## Canis lupus PLPP6 – Phospholipid phosphatase 6 [F1PUW1]

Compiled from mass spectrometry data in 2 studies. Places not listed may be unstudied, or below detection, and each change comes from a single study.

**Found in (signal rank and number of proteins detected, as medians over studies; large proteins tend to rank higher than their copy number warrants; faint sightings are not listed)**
- endothelial colony-forming cells  no. 2600 of 7200 (1 study)

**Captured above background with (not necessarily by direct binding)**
- anti-GFP pull-downs from MDCK-C7 cells expressing tagged human claudins or GFP | claudin 1 pull-down vs GFP alone | 2.2× (n=4)
- anti-GFP pull-downs from MDCK-C7 cells expressing tagged human claudins or GFP | claudin 10b pull-down vs GFP alone | 4.3× (n=4)
- anti-GFP pull-downs from MDCK-C7 cells expressing tagged human claudins or GFP | claudin 12 pull-down vs GFP alone | 3.2× (n=4)
- anti-GFP pull-downs from MDCK-C7 cells expressing tagged human claudins or GFP | claudin 15 pull-down vs GFP alone | 3.8× (n=4); this study has 3 more such comparisons